## GTPBP4 (GTP-binding protein 4) in Homo sapiens (entries 1 to 298 of 894)

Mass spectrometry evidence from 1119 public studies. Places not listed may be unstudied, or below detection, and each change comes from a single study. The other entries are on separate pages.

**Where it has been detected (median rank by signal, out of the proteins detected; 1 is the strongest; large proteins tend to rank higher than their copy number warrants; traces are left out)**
• Flp-In T-REx 293 cells  #200 of 8300 (1 study)
• HaCaT cells (Homo sapiens with Human alphaherpesvirus 1)  #200 of 5800 (1 study)
• MEL202 R625G-DEG cells  #240 of 7900 (1 study)
• HEK293T cells (Homo sapiens with Severe acute respiratory syndrome coronavirus 2)  #200 of 5200 (1 study)
• SNU-C5 cells (Homo sapiens with Escherichia coli)  #300 of 9100 (1 study)
• KYSE-270 cells  #320 of 8300 (1 study)
• SNU-C5 cells  #310 of 8000 (1 study)
• 1BR3-hTERT cells  #320 of 7400 (1 study)
• fibroblasts (Homo sapiens with Human betaherpesvirus 5)  #310 of 6900 (1 study)
• MDA-MB-231-LM2 cells  #280 of 5600 (1 study)
• SF188 cells  #200 of 2800 (1 study)
• A549 cells (Homo sapiens with Simian adenovirus Y25 with Severe acute respiratory syndrome coronavirus 2)  #320 of 6400 (1 study)
• T-REx-293 cells  #350 of 7100 (2 studies, 240 to 460)
• Huh7 cells (Homo sapiens with MERS coronavirus)  #350 of 6900 (1 study)
• osteosarcoma cells  #380 of 7100 (1 study)
• RD cells (Homo sapiens with Enterovirus A71)  #230 of 2600 (1 study)
• giant cell tumor of bone cells  #400 of 7000 (1 study)
• SNU-423 cells  #390 of 6600 (1 study)
• A549 cells (Homo sapiens with Human adenovirus C serotype 5)  #370 of 5600 (1 study)
• LM2 cells  #430 of 7400 (1 study)
• 293T cells (Homo sapiens with Severe acute respiratory syndrome coronavirus 2)  #440 of 7600 (1 study)
• D283 Med cells  #490 of 9600 (1 study)
• 1321N1 cells  #530 of 11000 (1 study)
• SU.86.86 cells  #460 of 7900 (1 study)
• RCC4 cells  #430 of 6300 (1 study)
• TIG-3 cells  #440 of 6700 (1 study)
• GP2d cells  #440 of 6200 (1 study)
• cultured cancer cells  #510 of 8300 (1 study)
• urothelial tumoroids  #360 of 3800 (1 study)
• MDA-MB-435 cells  #270 of 2000 (1 study)
• SK-N-BE(2) cells (Homo sapiens with Human alphaherpesvirus 3)  #450 of 5600 (1 study)
• embryonic stem cells  #500 of 7100 (6 studies, 320 to 1700)
• 451Lu cells  #380 of 4000 (1 study)
• cytotrophoblast progenitor cells  #330 of 2900 (1 study)
• proximal tubular epithelial cells  #490 of 6400 (1 study)
• TEX cells  #510 of 6800 (1 study)
• OE33 cells  #430 of 4600 (2 studies, 360 to 500)
• HAP1 cells  #540 of 7000 (12 studies, middle half 440 to 920)
• TT cells  #600 of 8100 (1 study)
• LS180 cells  #690 of 11000 (1 study)
• 293T cells  #490 of 5400 (2 studies, 440 to 540)
• A1847 cells  #440 of 4400 (1 study)
• naive pluripotent stem cells  #440 of 4300 (1 study)
• RC-K8 cells  #590 of 7800 (1 study)
• K029A cells  #540 of 6600 (1 study)
• A375R cells  #510 of 5600 (1 study)
• urothelial tumor cells  #420 of 3700 (1 study)
• cultured breast cell line  #580 of 6900 (1 study)
• N/TERT-1 keratinocytes  #580 of 6900 (1 study)
• SEM cells  #640 of 8100 (1 study)
• RKO cells  #530 of 5200 (9 studies, middle half 450 to 600)
• gastric cancer cell lines  #640 of 7500 (1 study)
• SK-MEL-147 cells  #660 of 8000 (1 study)
• OV231 cells  #630 of 7200 (1 study)
• MCF7 and T47D cells  #650 of 7400 (1 study)
• ES-2 cells  #530 of 4800 (1 study)
• Huh7 cells (Homo sapiens with SARS coronavirus)  #620 of 6500 (1 study)
• BT-20 cells  #690 of 8100 (1 study)
• PSN1 cells  #750 of 8900 (1 study)
• neuroblastoma cells  #410 of 2700 (2 studies, 310 to 520)
• SUM159PT cells  #590 of 5600 (6 studies, 330 to 860)
• mammary xenograft tumor (Homo sapiens with Mus musculus)  #720 of 8100 (1 study)
• SK-MEL-28 cells  #670 of 7000 (2 studies, 610 to 720)
• Hep3B2.1-7 cells  #650 of 6600 (1 study)
• NALM-6 cells  #720 of 8100 (1 study)
• BLM cells  #700 of 7700 (1 study)
• tumor pericytes  #600 of 5600 (1 study)
• C-28/I2 cells  #500 of 3800 (1 study)
• stem cell-derived cerebral organoids  #600 of 5600 (1 study)
• embryoid bodies  #690 of 7200 (1 study)
• OMM2.3 cells  #470 of 3300 (1 study)
• NCI-H1568 cells  #690 of 7200 (1 study)
• Caco-2 cells (Homo sapiens with Severe acute respiratory syndrome coronavirus 2)  #580 of 5100 (4 studies, 520 to 760)
• JeKo-1 cells  #610 of 5500 (1 study)
• A549-hACE2 cells (Homo sapiens with Severe acute respiratory syndrome coronavirus 2)  #680 of 6700 (1 study)
• iPSC-derived cardiac cells  #690 of 6800 (1 study)
• LS1034 cells  #750 of 7900 (1 study)
• ACH-3P cells  #430 of 2600 (1 study)
• MEG-01 cells  #730 of 7300 (2 studies, 580 to 880)
• A549-ACE2 cells  #650 of 5700 (3 studies, 460 to 1400)
• HCT116 cells  #630 of 5300 (33 studies, middle half 490 to 900)
• BPH1 cells  #350 of 1600 (1 study)
• A549-ACE2 cells (Homo sapiens with Severe acute respiratory syndrome coronavirus 2)  #660 of 5700 (3 studies, 390 to 1400)
• A673 cells  #670 of 5900 (2 studies, 350 to 1000)
• PEO1 cells  #690 of 6300 (1 study)
• T2 cells  #600 of 4700 (1 study)
• Huh7 cells (Homo sapiens with Severe acute respiratory syndrome coronavirus 2)  #680 of 5900 (2 studies, 450 to 900)
• fibroblasts (Homo sapiens with Murine respirovirus)  #760 of 7300 (1 study)
• urothelial cells (Homo sapiens with BK polyomavirus)  #770 of 7500 (1 study)
• NCI-H23 cells  #660 of 5400 (2 studies, 560 to 760)
• CHP-212 cells  #390 of 1900 (1 study)
• ovarian clear cell carcinoma cells  #700 of 6100 (1 study)
• A549 cells (Homo sapiens with Influenza A virus)  #770 of 7100 (4 studies, 510 to 1100)
• A549-hACE2 cells  #750 of 6700 (1 study)
• KCNR cells  #860 of 8700 (1 study)
• pancreatic cancer cells  #730 of 6300 (3 studies, 270 to 1500)
• renal proximal tubular epithelial cells (Homo sapiens with BK polyomavirus)  #800 of 7500 (1 study)
• urothelial cells  #800 of 7500 (1 study)
• HT-1080 cells  #660 of 5000 (5 studies, 360 to 1500)
• UT-7 cells  #710 of 5900 (1 study)
• KG-1 cells  #730 of 6000 (1 study)
• pluripotent stem cells  #700 of 5600 (1 study)
• A549 cells  #740 of 6200 (29 studies, middle half 580 to 1200)
• renal proximal tubular epithelial cells  #810 of 7500 (1 study)
• Patu-T cells  #500 of 2800 (1 study)
• SCC13 cells  #630 of 4400 (1 study)
• fibroblasts  #730 of 5700 (6 studies, 670 to 1700)
• MIA PaCa-2 cells  #700 of 5200 (11 studies, middle half 600 to 780)
• HEL92.1.7 cells  #740 of 5800 (1 study)
• SIG-M5 cells  #740 of 5800 (1 study)
• kidney tubular epithelial cells  #930 of 9200 (1 study)
• imBMEP-A cells  #580 of 3500 (1 study)
• cancer cell lines  #820 of 6900 (2 studies, 640 to 1000)
• A375 cells  #750 of 5800 (15 studies, middle half 440 to 1200)
• MRC-5 cells (Homo sapiens with Simian adenovirus Y25 with Severe acute respiratory syndrome coronavirus 2)  #760 of 5900 (1 study)
• MelJuSo cells  #710 of 5000 (2 studies, 430 to 990)
• OKF6/TERT1 cells  #650 of 4100 (1 study)
• Kasumi-1 cells  #680 of 4500 (3 studies, 520 to 1100)
• SD-1 cells  #770 of 5700 (1 study)
• HCCLM3 cells  #790 of 5800 (1 study)
• HEK293 cells  #800 of 5900 (48 studies, middle half 630 to 1100)
• MO3.13 cells  #510 of 2400 (2 studies, 490 to 530)
• lymphoma cell lines  #1000 of 9100 (1 study)
• trophectoderm-like cells  #970 of 8600 (1 study)
• Expi293F cells  #610 of 3400 (1 study)
• Calu-3 cells  #910 of 7400 (2 studies, 440 to 1400)
• HMy2.C1R cells  #930 of 7700 (1 study)
• LNCaP-abl cells  #460 of 1900 (1 study)
• HT-29 cells  #900 of 7100 (6 studies, 280 to 1600)
• Flp-In 293 cells  #940 of 7700 (1 study)
• AC16 cells (Homo sapiens with Severe acute respiratory syndrome coronavirus 2)  #710 of 4400 (1 study)
• KM12L4a cells  #810 of 5600 (1 study)
• HPNE cells  #760 of 4900 (1 study)
• HFFF-TERT fibroblasts (Homo sapiens with Vaccinia virus)  #900 of 6900 (2 studies, 810 to 990)
• A549 cells (Homo sapiens with Severe acute respiratory syndrome coronavirus 2)  #690 of 4100 (4 studies, 480 to 1400)
• RH36 cells  #710 of 4300 (1 study)
• A431 cells  #970 of 7900 (3 studies, 600 to 2800)
• Ewing sarcoma xenograft tumors (Homo sapiens with Mus musculus)  #820 of 5600 (1 study)
• HEK293 Flp-In cells  #1000 of 8400 (1 study)
• ML-2 cells  #830 of 5800 (1 study)
• HFFF-TERT fibroblasts (Homo sapiens with Human betaherpesvirus 5)  #920 of 7000 (2 studies, 830 to 1000)
• HEL cells  #820 of 5500 (1 study)
• Calu-3 cells (Homo sapiens with Severe acute respiratory syndrome coronavirus 2)  #950 of 7400 (4 studies, 430 to 1400)
• GSC456 glioblastoma stem cells  #920 of 7000 (1 study)
• Huh7 cells  #920 of 7000 (12 studies, middle half 760 to 1200)
• RS4;11 cells  #850 of 5800 (1 study)
• induced pluripotent stem cells  #950 of 7300 (18 studies, middle half 710 to 1000)
• OVSAHO cells  #780 of 5000 (1 study)
• LNCaP AI cells  #920 of 6700 (1 study)
• SKOV3-IP1 cells  #890 of 6300 (1 study)
• RPMI-8226 cells  #880 of 6200 (2 studies, 550 to 1200)
• Burkitt lymphoma tumor  #800 of 4900 (1 study)
• KBM-7 cells  #1000 of 7500 (1 study)
• PLB-985 cells  #880 of 5900 (1 study)
• GAMG cells  #970 of 7000 (2 studies, 820 to 1100)
• IGROV1 cells  #840 of 5200 (1 study)
• OVCAR-3 cells  #1100 of 8700 (2 studies, 860 to 1300)
• bone marrow mesenchymal stem cells  #870 of 5500 (2 studies, 550 to 1200)
• HFFF2 cells (Homo sapiens with Human betaherpesvirus 5)  #960 of 6800 (1 study)
• CuFi-5 cells  #710 of 3700 (1 study)
• iPSC-derived neuronal cells  #1000 of 7600 (1 study)
• ME-1 cells  #890 of 5800 (1 study)
• RD cells  #1000 of 7700 (2 studies, 600 to 1500)
• B cells  #820 of 4900 (2 studies, 550 to 1100)
• HFFF-TERT fibroblasts  #980 of 6900 (2 studies, 820 to 1100)
• LUHMES cells  #810 of 4700 (2 studies, 570 to 1100)
• NLF cells  #710 of 3600 (1 study)
• MRC-5 cells  #820 of 4700 (2 studies, 560 to 1100)
• lymphoblastoid cells  #720 of 3600 (2 studies, 630 to 810)
• SH-SY5Y cells  #1000 of 7300 (14 studies, middle half 680 to 1300)
• KM12 cells  #890 of 5500 (2 studies, 480 to 1300)
• SK-MEL-239 cells  #820 of 4700 (1 study)
• MDA-MB-468 cells  #900 of 5600 (5 studies, 320 to 2200)
• OCI-AML5 cells  #920 of 5900 (1 study)
• CD4+ T cells  #1100 of 7700 (3 studies, 340 to 1400)
• HEK293T cells  #860 of 5100 (48 studies, middle half 590 to 1200)
• T-ALL cells  #1000 of 7500 (1 study)
• HepAD38 cells  #800 of 4400 (1 study)
• KG-1a cells  #940 of 6000 (1 study)
• OVCAR-8 cells  #940 of 6000 (3 studies, 250 to 1600)
• Ishikawa cells  #1000 of 6800 (1 study)
• KMS-34 cells  #830 of 4700 (1 study)
• HBEC3-KT cells  #830 of 4600 (1 study)
• MD55A3 cells  #1100 of 7700 (1 study)
• JHOC-5 cells  #1000 of 6900 (2 studies, 860 to 1200)
• iPSC-derived cardiomyocytes  #960 of 6100 (6 studies, 830 to 2500)
• HLE-B3 cells  #840 of 4600 (1 study)
• liver sinusoidal endothelial cells  #1000 of 6800 (1 study)
• COR-L24 cells  #1200 of 8500 (1 study)
• HL-60 cells  #840 of 4600 (6 studies, 640 to 2500)
• hCMEC/D3 cells  #930 of 5500 (2 studies, 780 to 1100)
• NCI-H2030 cells  #940 of 5600 (2 studies, 800 to 1100)
• SKM-1 cells  #970 of 6000 (1 study)
• SeAx cells  #740 of 3500 (1 study)
• iPSC-derived neural cells  #1200 of 8300 (1 study)
• LNCaP cells  #900 of 5000 (8 studies, middle half 740 to 980)
• OV81.2 cells  #1100 of 7200 (1 study)
• RMG-1 cells  #650 of 2500 (1 study)
• NIH:OVCAR-3 cells  #900 of 4900 (1 study)
• SK-BR-3 cells  #960 of 5600 (3 studies, 340 to 1600)
• prostate cancer cells  #1100 of 7100 (3 studies, 470 to 1500)
• NBL-S cells  #800 of 3900 (1 study)
• Jurkat cells  #1000 of 5900 (18 studies, middle half 800 to 1600)
• NB1 cells  #1200 of 8300 (2 studies, 470 to 1900)
• K562 cells  #1000 of 5900 (24 studies, middle half 800 to 1600)
• C1R cells  #620 of 2200 (1 study)
• NCI-H929 cells  #1200 of 8500 (1 study)
• SK-MEL-2 cells  #1100 of 6600 (1 study)
• HD-MB03 cells  #860 of 4300 (2 studies, 710 to 1000)
• Ramos cells  #880 of 4500 (5 studies, 590 to 1000)
• JSQ-3 cells  #750 of 3300 (1 study)
• H460 cells  #910 of 4800 (2 studies)
• U-87 MG cells  #950 of 5200 (4 studies, 770 to 1800)
• NCH82 cells  #670 of 2600 (1 study)
• T24 cells  #880 of 4400 (4 studies, 520 to 1800)
• SW1990 cells  #1100 of 7000 (1 study)
• CHLA-266 cells  #700 of 2700 (1 study)
• EBC-1 cells  #1100 of 7100 (1 study)
• intrahepatic cholangiocarcinoma cell lines  #690 of 2700 (1 study)
• osteoblasts  #1100 of 7100 (1 study)
• SW620 cells  #1100 of 6500 (5 studies, 920 to 2000)
• OCI cells  #720 of 2900 (1 study)
• triple-negative breast cancer cells  #650 of 2300 (1 study)
• MAST109 cells  #1300 of 8700 (1 study)
• DU145 cells  #1100 of 6200 (2 studies, 1000 to 1100)
• cholangiocytes  #1200 of 7500 (1 study)
• EOL-1 cells  #1000 of 5900 (1 study)
• BJ-5ta cells  #1100 of 6400 (1 study)
• BxPC-3 cells  #800 of 3400 (2 studies)
• QH cells  #820 of 3500 (1 study)
• LM3 cells  #1000 of 5300 (1 study)
• iPSC-derived dopaminergic neurons  #1300 of 8800 (1 study)
• DLD-1 cells  #850 of 3800 (9 studies, middle half 830 to 1000)
• A2780 cells  #1100 of 6100 (4 studies, 720 to 1200)
• BE(2)-C cells  #1000 of 5400 (2 studies, 720 to 1300)
• AMO-1 cells  #870 of 3900 (2 studies, 330 to 1400)
• SK-HEP-1 cells  #840 of 3600 (1 study)
• Caco-2 cells  #1000 of 5200 (5 studies, 540 to 4400)
• SK-N-BE(2) cells  #1100 of 6600 (2 studies, 420 to 1800)
• HMC3 cells  #1300 of 8100 (2 studies, 1200 to 1300)
• cervical squamous cell carcinoma cells  #1100 of 6300 (1 study)
• OCI-AML3 cells  #920 of 4300 (3 studies, 890 to 1200)
• WM-266-4 cells  #700 of 2500 (1 study)
• Panc-1 cells  #1100 of 5900 (7 studies, 270 to 2500)
• iPS cells  #820 of 3400 (5 studies, 550 to 1000)
• WM239A cells  #1200 of 7200 (1 study)
• MDA-MB-231 cells  #950 of 4500 (37 studies, middle half 620 to 1200)
• 22Rv1 cells  #1000 of 5100 (9 studies, middle half 690 to 1800)
• CaOV3 cells  #1000 of 5000 (1 study)
• NCI-H1975 cells  #1000 of 5500 (2 studies, 800 to 1300)
• HSMM-C3 cells  #910 of 4100 (1 study)
• H1299 cells  #1200 of 7300 (3 studies, 670 to 3000)
• SW480 and SW620 cells  #860 of 3700 (1 study)
• colon cancer cells  #1100 of 6100 (1 study)
• MOLM-13 cells  #1000 of 4800 (4 studies, 720 to 1400)
• valve interstitial cells  #1200 of 7600 (1 study)
• lentoid bodies  #1300 of 8700 (1 study)
• NCI-H660 cells  #1400 of 9500 (1 study)
• SW480 cells  #1200 of 6500 (9 studies, middle half 830 to 1700)
• BT-549 cells  #1100 of 5900 (4 studies, 630 to 1600)
• acute myeloid leukemia cells  #960 of 4300 (1 study)
• Mast97 cells  #1400 of 8700 (1 study)
• N/TERT keratinocytes  #1000 of 4700 (1 study)
• SK-N-SH cells (Homo sapiens with Severe acute respiratory syndrome coronavirus 2)  #1000 of 4600 (1 study)
• Hs 578T cells  #1100 of 5600 (2 studies, 580 to 1600)
• MM6 cells  #1100 of 5900 (1 study)
• OECM-1 cells  #1200 of 6700 (1 study)
• HUVEC-CS cells  #1100 of 5900 (1 study)
• NCI-H838 cells  #830 of 3100 (1 study)
• PL-21 cells  #1100 of 5700 (1 study)
• U937 cells  #1100 of 5400 (6 studies, 460 to 1900)
• H441 cells  #1300 of 7600 (3 studies, 1000 to 1700)
• CD34+ hematopoietic stem/progenitor cells  #1300 of 7000 (1 study)
• MOLT-4 cells  #1100 of 5600 (2 studies, 1000 to 1200)
• SiHa cells (Homo sapiens with Human papillomavirus type 16)  #950 of 3900 (1 study)
• mesangial cells  #1300 of 6800 (1 study)
• hepatic stellate cells  #1200 of 6400 (1 study)
• LPS141 cells  #1200 of 6600 (1 study)
• glioma stem cells  #1300 of 7000 (3 studies, 740 to 1500)
• PC-3 cells  #1200 of 6400 (9 studies, middle half 1100 to 2000)
• colorectal cancer organoids  #1200 of 6200 (3 studies, 510 to 1900)
• QBI-293 cells  #1300 of 7000 (1 study)
• colon organoids  #1300 of 7500 (1 study)
• SK-N-BE(2)-C cells  #1100 of 4700 (1 study)
• OCI-Ly1 cells  #1400 of 7900 (1 study)
• neural progenitor cells  #1300 of 7300 (3 studies, 1100 to 1800)
• A549 cells (Homo sapiens with Influenza B virus)  #1100 of 5300 (1 study)
• U1 cells (Homo sapiens with Human immunodeficiency virus 1)  #1200 of 6400 (1 study)
• HFFF2 cells  #1300 of 6700 (1 study)
• H4 cells  #1100 of 5100 (1 study)
• blastocyst  #1200 of 5800 (1 study)
• MCF-7 cells  #1100 of 4600 (33 studies, middle half 690 to 1300)
• Caki-1 cells  #910 of 3400 (1 study)
• HK-2 cells (Homo sapiens with Severe acute respiratory syndrome coronavirus 2)  #1000 of 4300 (1 study)
• breast cell lines  #760 of 2300 (1 study)
• A431/CCKBR cells  #940 of 3500 (1 study)
• THP-1 cells (Homo sapiens with Semliki Forest virus)  #1100 of 4900 (1 study)
• UMRC-2 cells  #780 of 2400 (1 study)